PE P-38:1

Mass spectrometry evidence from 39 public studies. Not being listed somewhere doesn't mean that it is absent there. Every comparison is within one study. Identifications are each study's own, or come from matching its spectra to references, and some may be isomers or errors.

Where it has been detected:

  blood plasma (Homo sapiens) [7 studies]
  retina (Mus musculus) [3 studies]
  sciatic nerve (Mus musculus) [3 studies]
  Huh-7 Lok cells (Homo sapiens) [2 studies]
  blood serum (Homo sapiens) [2 studies]
  blood plasma (Mus musculus) [2 studies]
  kidney (Mus musculus) [2 studies]
  liver (Mus musculus) [2 studies]
  eggs (Aedes albopictus) [1 study]
  MDA-MB-468 cells (Homo sapiens) [1 study]
  SKOV3IP1 cells (Homo sapiens) [1 study]
  white adipose tissue (Homo sapiens) [1 study]
  Huh7 cells (Homo sapiens) [1 study]
  subcutaneous adipose tissue (Homo sapiens) [1 study]
  GSC 8-11 cells (Homo sapiens) [1 study]
  pancreatic cyst fluid (Homo sapiens) [1 study]
  skeletal muscle (Homo sapiens) [1 study]
  muscle (Homo sapiens) [1 study]
  BT-549 cells (Homo sapiens) [1 study]
  prostate (Homo sapiens) [1 study]
  22Rv1 cells (Homo sapiens) [1 study]
  umbilical cord blood plasma (Homo sapiens) [1 study]
  cord blood plasma (Homo sapiens) [1 study]
  frontal cortex (Homo sapiens) [1 study]
  dorsal root ganglion (Mus musculus) [1 study]
  skeletal muscle (Mus musculus) [1 study]
  blood serum (Mus musculus) [1 study]
  cerebral cortex (Mus musculus) [1 study]
  feces (Mus musculus) [1 study]
  blood plasma (Rattus norvegicus) [1 study]
  supraspinatus muscle (Rattus norvegicus) [1 study]
  distal colon (Rattus norvegicus) [1 study]
  colon (Rattus norvegicus) [1 study]
  intestinal neoplasm (Rattus norvegicus) [1 study]
  cultured cells (Trypanosoma brucei brucei) [1 study]

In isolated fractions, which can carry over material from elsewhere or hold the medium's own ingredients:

  frontal cortex, extracellular vesicles (Homo sapiens) [1 study]
  gastrocnemius muscle, mitochondria (Rattus norvegicus) [1 study]

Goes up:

  diet reversal to 10% fat vs continued high-fat diet, at 24 weeks — dorsal root ganglia of male C57BL/6 mice — 1.5× (n=10)

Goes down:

  MMV689029 (0.5 µM, 5 h) vs DMSO — cultured bloodstream-form Trypanosoma brucei brucei strain 427 cells — 1.5× (n=4)
  high-fat diet vs control diet, at 24 weeks — dorsal root ganglia of male C57BL/6 mice — 1.8× (n=10)
  db/db diabetic vs db/m control — retina of mice — 1.7× (n=10)
  mdx/mTR vs wild type — tibialis anterior muscle of mice — 2.1× (n=6)

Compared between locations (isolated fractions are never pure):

  cord blood vs first trimester maternal plasma — Homo sapiens — 1.8× lower (n=44)